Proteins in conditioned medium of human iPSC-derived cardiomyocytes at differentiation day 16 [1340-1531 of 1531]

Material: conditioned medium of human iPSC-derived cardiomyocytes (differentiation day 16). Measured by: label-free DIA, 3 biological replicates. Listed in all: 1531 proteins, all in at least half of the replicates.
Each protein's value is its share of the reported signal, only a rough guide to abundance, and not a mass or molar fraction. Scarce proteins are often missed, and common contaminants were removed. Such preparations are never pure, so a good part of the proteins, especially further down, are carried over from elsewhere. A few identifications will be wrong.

rank,gene,protein,amount (ppm),found_in,annotated_in
1340,UNC45B,Protein unc-45 homolog B,21,3/3,cytoplasm and myofibril
1341,PSMC4,26S proteasome regulatory subunit 6B,21,2/3,cytoplasm and nucleus
1342,SVIL,Supervillin,21,2/3,cell membrane and cytoplasm
1343,ORM2,Alpha-1-acid glycoprotein 2,21,2/3,secreted
1344,SEC22B,Vesicle-trafficking protein SEC22b,21,2/3,endoplasmic reticulum and Golgi
1345,KPNA4,Importin subunit alpha-3,21,3/3,cytoplasm and nucleus
1346,FAM50A,Protein FAM50A,21,2/3,nucleus
1347,XRCC5,X-ray repair cross-complementing protein 5,21,3/3,nucleus and nucleolus
1348,POGLUT2,Protein O-glucosyltransferase 2,21,2/3,endoplasmic reticulum
1349,ATP1B3,Sodium/potassium-transporting ATPase subunit beta-3,21,2/3,apical cell membrane and basolateral cell membrane
1350,PSAT1,Phosphoserine aminotransferase,21,3/3,
1351,ADD3,Gamma-adducin,20,3/3,cytoplasm and cytoskeleton
1352,PLS3,Plastin-3,20,3/3,cytoplasm
1353,ENOPH1,Enolase-phosphatase E1,20,3/3,cytoplasm and nucleus
1354,DDB1,DNA damage-binding protein 1,20,3/3,cytoplasm and nucleus
1355,CNN2,Calponin-2,20,3/3,
1356,EPN1,Epsin-1,20,3/3,cytoplasm and cell membrane
1357,PAPLN,Papilin,20,2/3,secreted
1358,CCDC50,Coiled-coil domain-containing protein 50,20,2/3,cytoplasm
1359,MTAP,S-methyl-5'-thioadenosine phosphorylase,20,2/3,cytoplasm and nucleus
1360,VPS29,Vacuolar protein sorting-associated protein 29,20,3/3,cytoplasm and membrane
1361,KPNA3,Importin subunit alpha-4,19,2/3,cytoplasm and nucleus
1362,ST3GAL2,"CMP-N-acetylneuraminate-beta-galactosamide-alpha-2,3-sialyltransferase 2",19,2/3,Golgi and secreted
1363,STRN,Striatin,19,2/3,cytoplasm and membrane
1364,PCDH1,Protocadherin-1,19,2/3,cell junction and cell membrane
1365,TLN2,Talin-2,19,2/3,cytoplasm and cell junction
1366,COPG2,Coatomer subunit gamma-2,19,2/3,cytoplasm and cytosol
1367,BUB3,Mitotic checkpoint protein BUB3,19,2/3,nucleus and chromosome
1368,ZBTB8OS,Protein archease,19,2/3,
1369,MVD,Diphosphomevalonate decarboxylase,19,2/3,cytoplasm
1370,SEPTIN8,Septin-8,19,2/3,cytoplasm and cytoskeleton
1371,SARS1,"Serine--tRNA ligase, cytoplasmic",18,2/3,cytoplasm and nucleus
1372,PROM1,Prominin-1,18,3/3,apical cell membrane and cell projection
1373,HNRNPH3,Heterogeneous nuclear ribonucleoprotein H3,18,2/3,nucleus
1374,ARSK,Arylsulfatase K,18,2/3,secreted and lysosome
1375,XYLT2,Xylosyltransferase 2,18,2/3,Golgi and secreted
1376,FAM114A1,Protein NOXP20,18,2/3,cytoplasm
1377,TPD52L2,Tumor protein D54,18,2/3,
1378,ABHD14A,Protein ABHD14A,18,2/3,cytoplasm and membrane
1379,PCDHGC3,Protocadherin gamma-C3,18,2/3,cell membrane
1380,PURB,Transcriptional regulator protein Pur-beta,17,3/3,nucleus
1381,NFASC,Neurofascin,17,2/3,cell membrane and cell junction
1382,SLC25A5,ADP/ATP translocase 2,17,2/3,mitochondrion and membrane
1383,BLVRA,Biliverdin reductase A,17,2/3,cytoplasm and cytosol
1384,PEA15,Astrocytic phosphoprotein PEA-15,17,2/3,cytoplasm
1385,PSMD8,26S proteasome non-ATPase regulatory subunit 8,17,2/3,
1386,PHPT1,14 kDa phosphohistidine phosphatase,17,2/3,cytoplasm
1387,PCYT2,Ethanolamine-phosphate cytidylyltransferase,17,2/3,
1388,GALT,Galactose-1-phosphate uridylyltransferase,17,2/3,
1389,CNP,"2',3'-cyclic-nucleotide 3'-phosphodiesterase",17,2/3,membrane and melanosome
1390,DFFA,DNA fragmentation factor subunit alpha,17,2/3,cytoplasm
1391,ART3,Ecto-ADP-ribosyltransferase 3,17,2/3,cell membrane
1392,SPARCL1,SPARC-like protein 1,17,2/3,secreted and extracellular space
1393,AARS1,"Alanine--tRNA ligase, cytoplasmic",17,2/3,cytoplasm and nucleus
1394,CER1,Cerberus,17,2/3,secreted
1395,DNAJC16,DnaJ homolog subfamily C member 16,17,3/3,endoplasmic reticulum
1396,UROD,Uroporphyrinogen decarboxylase,16,2/3,cytoplasm and cytosol
1397,CUBN,Cubilin,16,2/3,apical cell membrane and cell membrane
1398,MYEF2,Myelin expression factor 2,16,2/3,nucleus
1399,NFYC,Nuclear transcription factor Y subunit gamma,16,2/3,nucleus
1400,LAMP2,Lysosome-associated membrane glycoprotein 2,16,3/3,lysosome and endosome membrane
1401,ARHGAP1,Rho GTPase-activating protein 1,16,2/3,cytoplasm
1402,GLUL,Glutamine synthetase,16,2/3,cytoplasm and cytosol
1403,DDOST,Dolichyl-diphosphooligosaccharide--protein glycosyltransferase 48 kDa subunit,16,3/3,endoplasmic reticulum
1404,CNTFR,Ciliary neurotrophic factor receptor subunit alpha,16,2/3,cell membrane
1405,TMED9,Transmembrane emp24 domain-containing protein 9,16,2/3,endoplasmic reticulum and Golgi
1406,CAPG,Macrophage-capping protein,16,2/3,nucleus and cytoplasm
1407,SF3B6,Splicing factor 3B subunit 6,16,3/3,nucleus
1408,APIP,Methylthioribulose-1-phosphate dehydratase,16,3/3,cytoplasm
1409,BPNT1,"3'(2'),5'-bisphosphate nucleotidase 1",16,2/3,
1410,HMCN1,Hemicentin-1,16,2/3,secreted and extracellular space
1411,FREM1,FRAS1-related extracellular matrix protein 1,16,2/3,secreted and extracellular space
1412,SUCO,SUN domain-containing ossification factor,16,2/3,rough endoplasmic reticulum membrane
1413,PTPN11,Tyrosine-protein phosphatase non-receptor type 11,16,2/3,cytoplasm and nucleus
1414,IL17B,Interleukin-17B,15,2/3,secreted
1415,SF3B1,Splicing factor 3B subunit 1,15,2/3,nucleus
1416,CPOX,"Oxygen-dependent coproporphyrinogen-III oxidase, mitochondrial",15,2/3,mitochondrion
1417,PNN,Pinin,15,2/3,nucleus and cell junction
1418,ALDH7A1,Alpha-aminoadipic semialdehyde dehydrogenase,15,2/3,cytoplasm and cytosol
1419,RPS17,Small ribosomal subunit protein eS17,15,2/3,cytoplasm and nucleus
1420,MACROH2A2,Core histone macro-H2A.2,15,2/3,nucleus and chromosome
1421,PYM1,Partner of Y14 and mago,15,2/3,cytoplasm and nucleus
1422,ADSS2,Adenylosuccinate synthetase isozyme 2,15,2/3,cytoplasm and mitochondrion
1423,PPT1,Palmitoyl-protein thioesterase 1,15,2/3,lysosome and secreted
1424,PGD,"6-phosphogluconate dehydrogenase, decarboxylating",15,2/3,cytoplasm
1425,ALDH2,"Aldehyde dehydrogenase, mitochondrial",15,2/3,mitochondrion
1426,HS6ST1,Heparan-sulfate 6-O-sulfotransferase 1,15,2/3,membrane
1427,KIF5B,Kinesin-1 heavy chain,15,2/3,cytoplasm and cytoskeleton
1428,ACLY,ATP-citrate synthase,15,2/3,cytoplasm and cytosol
1429,STK24,Serine/threonine-protein kinase 24,15,2/3,cytoplasm and nucleus
1430,FUCA1,Tissue alpha-L-fucosidase,15,2/3,lysosome
1431,SUPT16H,FACT complex subunit SPT16,14,2/3,nucleus and chromosome
1432,TNXB,Tenascin-X,14,2/3,secreted and extracellular space
1433,GRPEL1,"GrpE protein homolog 1, mitochondrial",14,3/3,mitochondrion
1434,FGF18,Fibroblast growth factor 18,14,2/3,secreted
1435,NAGK,N-acetyl-D-glucosamine kinase,14,2/3,
1436,NEBL,Nebulette,14,2/3,cytoplasm
1437,B3GNT8,"UDP-GlcNAc:betaGal beta-1,3-N-acetylglucosaminyltransferase 8",14,2/3,Golgi
1438,GABARAPL1,Gamma-aminobutyric acid receptor-associated protein-like 1,14,2/3,cytoplasmic vesicle and autophagosome
1439,SNU13,NHP2-like protein 1,14,2/3,nucleus and nucleolus
1440,SNX6,Sorting nexin-6,14,2/3,early endosome and early endosome membrane
1441,MGAT4C,"Alpha-1,3-mannosyl-glycoprotein 4-beta-N-acetylglucosaminyltransferase C",14,2/3,Golgi
1442,TRAPPC3,Trafficking protein particle complex subunit 3,14,2/3,Golgi and endoplasmic reticulum
1443,GALNT10,Polypeptide N-acetylgalactosaminyltransferase 10,14,2/3,Golgi
1444,AK3,"GTP:AMP phosphotransferase AK3, mitochondrial",14,2/3,mitochondrion
1445,CD47,Leukocyte surface antigen CD47,14,2/3,cell membrane
1446,SF3B2,Splicing factor 3B subunit 2,14,2/3,nucleus
1447,PLOD2,"Procollagen-lysine,2-oxoglutarate 5-dioxygenase 2",14,3/3,rough endoplasmic reticulum membrane
1448,SULT1A1,Sulfotransferase 1A1,14,2/3,cytoplasm
1449,LFNG,"Beta-1,3-N-acetylglucosaminyltransferase lunatic fringe",14,2/3,Golgi
1450,RANGAP1,Ran GTPase-activating protein 1,14,2/3,cytoplasm and nucleus
1451,CAND1,Cullin-associated NEDD8-dissociated protein 1,14,2/3,cytoplasm and nucleus
1452,PMM2,Phosphomannomutase 2,14,2/3,cytoplasm
1453,GNS,N-acetylglucosamine-6-sulfatase,14,2/3,lysosome
1454,FKBP5,Peptidyl-prolyl cis-trans isomerase FKBP5,13,2/3,cytoplasm and nucleus
1455,CCDC3,Coiled-coil domain-containing protein 3,13,2/3,secreted
1456,FDPS,Farnesyl pyrophosphate synthase,13,2/3,cytoplasm
1457,CEL,Bile salt-activated lipase,13,2/3,secreted
1458,COPS8,COP9 signalosome complex subunit 8,13,3/3,cytoplasm and nucleus
1459,ITGA9,Integrin alpha-9,13,2/3,membrane
1460,GATD3,"Glutamine amidotransferase-like class 1 domain-containing protein 3, mitochondrial",13,2/3,mitochondrion
1461,CD276,CD276 antigen,13,2/3,membrane
1462,MAGED2,Melanoma-associated antigen D2,13,2/3,
1463,SCRN3,Secernin-3,13,2/3,
1464,NECTIN2,Nectin-2,13,2/3,cell membrane
1465,QPRT,Nicotinate-nucleotide pyrophosphorylase [carboxylating],13,2/3,
1466,ADH6,Alcohol dehydrogenase 6,13,2/3,cytoplasm
1467,ATP5F1A,"ATP synthase F(1) complex subunit alpha, mitochondrial",12,2/3,mitochondrion and cell membrane
1468,IL6ST,Interleukin-6 receptor subunit beta,12,2/3,cell membrane and secreted
1469,RPS2,Small ribosomal subunit protein uS5,12,2/3,cytoplasm and nucleus
1470,PSMD11,26S proteasome non-ATPase regulatory subunit 11,12,2/3,nucleus and cytoplasm
1471,ARF6,ADP-ribosylation factor 6,12,2/3,cytoplasm and cytosol
1472,ETFA,"Electron transfer flavoprotein subunit alpha, mitochondrial",12,2/3,mitochondrion
1473,IDI1,Isopentenyl-diphosphate Delta-isomerase 1,12,2/3,peroxisome
1474,SEMA4B,Semaphorin-4B,12,2/3,membrane
1475,WNK1,Serine/threonine-protein kinase WNK1,11,2/3,cytoplasm and nucleus
1476,PLIN3,Perilipin-3,11,2/3,lipid droplet and endosome membrane
1477,MOB1B/MOB1A,MOB kinase activator 1B,11,2/3,cytoplasm and nucleus
1478,LTBP2,Latent-transforming growth factor beta-binding protein 2,11,2/3,secreted and extracellular space
1479,EXOSC9,Exosome complex component RRP45,11,2/3,cytoplasm and nucleus
1480,EPS15L1,Epidermal growth factor receptor substrate 15-like 1,11,2/3,cell membrane and nucleus
1481,TOM1L2,TOM1-like protein 2,11,2/3,
1482,RBP3,Retinol-binding protein 3,11,2/3,secreted and extracellular space
1483,ARPC1B,Actin-related protein 2/3 complex subunit 1B,11,2/3,cytoplasm and cytoskeleton
1484,ATP1B2,Sodium/potassium-transporting ATPase subunit beta-2,11,2/3,cell membrane
1485,MGAT2,"Alpha-1,6-mannosyl-glycoprotein 2-beta-N-acetylglucosaminyltransferase",11,2/3,Golgi
1486,RPS23,Small ribosomal subunit protein uS12,10,2/3,cytoplasm and cytosol
1487,ADGRA3,Adhesion G protein-coupled receptor A3,10,2/3,membrane
1488,HEPH,Hephaestin,10,2/3,basolateral cell membrane
1489,SCRIB,Protein scribble homolog,10,2/3,cell membrane and cell junction
1490,CELSR1,Cadherin EGF LAG seven-pass G-type receptor 1,10,2/3,cell membrane
1491,IL18,Interleukin-18,10,2/3,cytoplasm and cytosol
1492,RAB35,Ras-related protein Rab-35,10,2/3,cell membrane and membrane
1493,EIF4G3,Eukaryotic translation initiation factor 4 gamma 3,9.9,2/3,
1494,BCL2L13,Bcl-2-like protein 13,9.8,2/3,mitochondrion and nucleus
1495,HPRT1,Hypoxanthine-guanine phosphoribosyltransferase,9.7,2/3,cytoplasm
1496,EPHA6,Ephrin type-A receptor 6,9.5,2/3,membrane
1497,TP53BP1,TP53-binding protein 1,9.4,2/3,nucleus and chromosome
1498,CAT,Catalase,9.4,2/3,peroxisome
1499,APOA5,Apolipoprotein A-V,9.3,2/3,secreted and early endosome
1500,DDRGK1,DDRGK domain-containing protein 1,9.3,3/3,endoplasmic reticulum
1501,CPPED1,Serine/threonine-protein phosphatase CPPED1,9.3,2/3,cytoplasm
1502,CRK,Adapter molecule crk,9.3,2/3,cytoplasm and cell membrane
1503,GINS4,DNA replication complex GINS protein SLD5,9.2,2/3,nucleus and chromosome
1504,PDXK,Pyridoxal kinase,8.8,2/3,cytoplasm and cytosol
1505,MYO18A,Unconventional myosin-XVIIIa,8.7,2/3,Golgi and cytoplasm
1506,HMOX2,Heme oxygenase 2,8.5,2/3,microsome membrane and endoplasmic reticulum
1507,RMDN1,Regulator of microtubule dynamics protein 1,8.5,2/3,cytoplasm and cytoskeleton
1508,THSD7A,Thrombospondin type-1 domain-containing protein 7A,8.5,2/3,cell membrane and cell projection
1509,NCOA5,Nuclear receptor coactivator 5,8.5,2/3,nucleus
1510,EIF3B,Eukaryotic translation initiation factor 3 subunit B,7.8,2/3,cytoplasm and stress granule
1511,RECK,Reversion-inducing cysteine-rich protein with Kazal motifs,7.6,2/3,cell membrane
1512,PYGB,"Glycogen phosphorylase, brain form",7.4,2/3,
1513,SLK,STE20-like serine/threonine-protein kinase,7.4,2/3,cytoplasm
1514,TNFSF12,Tumor necrosis factor ligand superfamily member 12,7.3,2/3,cell membrane and secreted
1515,TRNT1,"CCA tRNA nucleotidyltransferase 1, mitochondrial",7.1,2/3,mitochondrion and cytoplasm
1516,CLTC,Clathrin heavy chain 1,7.1,2/3,cytoplasmic vesicle membrane and membrane
1517,ACAN,Aggrecan core protein,7,2/3,secreted and extracellular space
1518,DHPS,Deoxyhypusine synthase,6.9,2/3,
1519,DPP7,Dipeptidyl peptidase 2,6.6,2/3,lysosome and cytoplasmic vesicle
1520,EPRS1,Bifunctional glutamate/proline--tRNA ligase,6.6,2/3,cytoplasm and cytosol
1521,CEMIP2,Cell surface hyaluronidase CEMIP2,6.5,2/3,cell membrane
1522,PGM3,Phosphoacetylglucosamine mutase,6.3,3/3,
1523,IWS1,Protein IWS1 homolog,6.1,2/3,nucleus
1524,GALNT1,Polypeptide N-acetylgalactosaminyltransferase 1,6.1,2/3,Golgi and secreted
1525,CELSR2,Cadherin EGF LAG seven-pass G-type receptor 2,5.9,2/3,cell membrane
1526,FIS1,Mitochondrial fission 1 protein,5.8,2/3,mitochondrion and peroxisome
1527,TLL1,Tolloid-like protein 1,5.7,2/3,secreted
1528,ADAM17,Disintegrin and metalloproteinase domain-containing protein 17,5.5,2/3,cell membrane
1529,TTC38,Tetratricopeptide repeat protein 38,5.5,2/3,
1530,RRAS,Ras-related protein R-Ras,5.2,2/3,cell membrane
1531,B3GNT9,"UDP-GlcNAc:betaGal beta-1,3-N-acetylglucosaminyltransferase 9",4.8,2/3,Golgi